Cct6a, T-complex protein 1 subunit zeta in Rattus norvegicus [Q3MHS9]

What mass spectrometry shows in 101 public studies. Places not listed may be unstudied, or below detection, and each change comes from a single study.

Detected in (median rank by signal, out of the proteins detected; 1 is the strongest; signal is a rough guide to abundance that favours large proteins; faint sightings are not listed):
INS-1 cells [no. 66 of 5000 (1 study)]
heart primordium [no. 100 of 7200 (1 study)]
atrial cardiomyocytes [no. 87 of 4400 (1 study)]
spermatocytes [no. 88 of 4300 (1 study)]
oligodendrocyte precursor cells [no. 90 of 3400 (1 study)]
spermatids [no. 100 of 4200 (1 study)]
primitive heart tube [no. 140 of 7100 (1 study)]
INS-1E cells [no. 140 of 6300 (2 studies, 82 to 200)]
RCS cells [no. 110 of 3400 (1 study)]
thymus [no. 130 of 3800 (1 study)]
cortical neurons [no. 120 of 3300 (2 studies, 100 to 140)]
Sertoli cells [no. 150 of 4400 (1 study)]
testis [no. 170 of 4400 (2 studies, 160 to 180)]
R28 cells [no. 190 of 4200 (1 study)]
ependymal cells [no. 98 of 1100 (1 study)]
ovary [no. 150 of 2400 (1 study)]
cardiac fibroblasts [no. 170 of 2800 (1 study)]
cardiomyocytes [no. 210 of 4000 (3 studies, 180 to 680)]
NR8383 cells [no. 270 of 6000 (1 study)]
medial amygdala [no. 250 of 4500 (1 study)]
medial prefrontal cortex [no. 260 of 4500 (1 study)]
visual cortex [no. 180 of 1900 (1 study)]
cultured neuronal cells [no. 330 of 6300 (1 study)]
astrocytes [no. 210 of 2200 (2 studies, 160 to 260)]
left atrium [no. 330 of 5600 (1 study)]
frontal cortex [no. 340 of 5800 (2 studies, 220 to 460)]
cardiomyocyte-neuron co-culture [no. 220 of 2500 (1 study)]
right atrium [no. 360 of 5700 (1 study)]
cerebellum molecular layer [no. 340 of 5100 (1 study)]
cerebellar white matter [no. 340 of 4900 (1 study)]
glomerulus [no. 390 of 6200 (1 study)]
left ventricle [no. 380 of 5400 (1 study)]
neurointermediate lobe of pituitary [no. 450 of 7400 (2 studies, 300 to 610)]
hippocampus [no. 350 of 4200 (10 studies, middle half 320 to 420)]
right ventricle [no. 420 of 5300 (1 study)]
PC12 cells [no. 390 of 3700 (2 studies)]
bone marrow mesenchymal stromal cells [no. 570 of 7300 (1 study)]
liver [no. 400 of 3500 (9 studies, middle half 390 to 490)]
brain [no. 390 of 3300 (5 studies, 330 to 690)]
trigeminal ganglion [no. 480 of 4800 (1 study)]
neocortex [no. 400 of 3300 (1 study)]
spinal dorsal horn [no. 300 of 1700 (1 study)]
C6 cells [no. 200 of 770 (1 study)]
nucleus accumbens [no. 570 of 5900 (2 studies, 340 to 800)]
kidney [no. 590 of 6200 (4 studies, 390 to 800)]
lung [no. 650 of 7600 (2 studies, 600 to 700)]
colon [no. 330 of 1800 (1 study)]
kidney tubules [no. 680 of 5900 (1 study)]
bronchoalveolar lavage fluid [no. 290 of 1100 (1 study)]
heart [no. 580 of 4200 (9 studies, middle half 560 to 710)]
prostate [no. 560 of 3900 (1 study)]
heart left ventricle [no. 560 of 3300 (4 studies, 170 to 860)]
retina [no. 180 of 350 (1 study)]
blood [no. 360 of 1400 (1 study)]
cochlea [no. 460 of 2000 (1 study)]
plantaris muscle [no. 350 of 1100 (1 study)]
skeletal muscle [no. 620 of 3400 (1 study)]
skin [no. 330 of 780 (1 study)]
cerebral cortex [no. 810 of 3900 (1 study)]
spinal cord [no. 1100 of 6700 (2 studies, 710 to 1400)]
primary hepatocytes [no. 620 of 2200 (1 study)]
urine [no. 600 of 1900 (1 study)]
cerebrospinal fluid [no. 490 of 990 (1 study)]
liver microtissues [no. 470 of 880 (1 study)]
submandibular gland [no. 1900 of 4700 (1 study)]

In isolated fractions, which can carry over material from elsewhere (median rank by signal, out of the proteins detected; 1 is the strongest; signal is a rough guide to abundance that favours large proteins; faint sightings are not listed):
INS-1E cells, cytoplasm [no. 81 of 6800 (1 study)]
INS-1E cells, membranes [no. 220 of 9300 (1 study)]
brain, synaptic vesicles [no. 170 of 2300 (2 studies, 85 to 250)]
frontal cortex, synaptosomes [no. 300 of 6700 (1 study)]
hippocampus, synaptosomes [no. 230 of 2100 (1 study)]
hippocampus, synaptoneurosomes [no. 390 of 3800 (1 study)]
striatum, membranes [no. 350 of 2400 (1 study)]
cultured neuronal cells, culture medium [no. 400 of 2900 (1 study)]
right ventricle, mitochondria [no. 390 of 2500 (1 study)]
cardiomyocytes, membranes and myofilaments [no. 370 of 1500 (1 study)]
INS-1E cells, nucleus [no. 1000 of 9300 (1 study)]
liver, microsomes [no. 970 of 5400 (1 study)]
L6 myoblasts, membranes [no. 1100 of 6200 (1 study)]

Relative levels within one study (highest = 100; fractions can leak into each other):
testis 100, kidney 36, lung 32, skeletal muscle 31
testis 100, brain 49, liver 45, kidney 45
tumor cell spheroids 100, angiotumoroids 86, microvascular fragment spheroids 45
fractions of INS-1E cells: cytoplasm 100, whole 33, membranes 32, nucleus 8

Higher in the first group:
angiotumoroid (tumor cells plus microvascular fragments) vs microvascular fragment spheroid, in angiotumoroids of primary rat breast tumor cells co-cultured with adipose-derived microvascular fragments in low-attachment culture vs spheroids of rat adipose-derived microvascular fragments grown in low-attachment culture: 1.9x (n=4)
myocardial infarction vs sham operation, 15 days after operation, in heart tissue of rats: 1.7x (n=3)
amphetamine (4 mg/kg daily, 10 days) vs saline control, in liver microsomal fraction of adult male Wistar rats: 2.3x (n=3)
morphine (10 mg/kg daily, 10 days) vs saline control, in liver microsomal fraction of adult male Wistar rats: 2.7x (n=3)

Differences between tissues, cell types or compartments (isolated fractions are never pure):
synaptic vesicle fraction vs synaptosome fraction, in Rattus norvegicus brain: 1.9x higher (n=3)
defect callus with scaffold vs contralateral bone, diabetic rats, 21 days, in femoral bone tissue of rats: 1.3x lower (n=4)
cytoplasm vs total lysate, in Rattus norvegicus INS-1E cells: 2.1x higher (n=3)
nucleus vs total lysate, in Rattus norvegicus INS-1E cells: 4.1x lower (n=3)
testis vs kidney, in Rattus norvegicus: 2.8x higher (n=4)